**AN1-type zinc finger protein 2A (Zfand2a), Mus musculus**

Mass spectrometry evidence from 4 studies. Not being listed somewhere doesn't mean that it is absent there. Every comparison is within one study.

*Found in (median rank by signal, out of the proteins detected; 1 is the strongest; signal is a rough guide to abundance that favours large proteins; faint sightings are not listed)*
• embryonic fibroblasts — #5700 of 8800 (1 study)

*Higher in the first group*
• LB100 vs control shRNA without drug, both after 3 h telomere uncapping at 37 °C, in TRF2ts Trf2-/-;p53-/- mouse embryonic fibroblasts: 2.5-fold (n=3)
• 6-AN/Cys@ZIF-8 (24 h) vs untreated, in mouse Hepa1-6 hepatoma cells: 3-fold (n=4)

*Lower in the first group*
• LPS (10 ng/ml, 24 h) vs untreated, in bone marrow-derived macrophages differentiated in vitro with M-CSF from C57BL/6J mice: 2.5-fold (n=4)
• LPS plus dexamethasone vs LPS alone (24 h), in bone marrow-derived macrophages differentiated in vitro with M-CSF from C57BL/6J mice: 2.3-fold (n=4)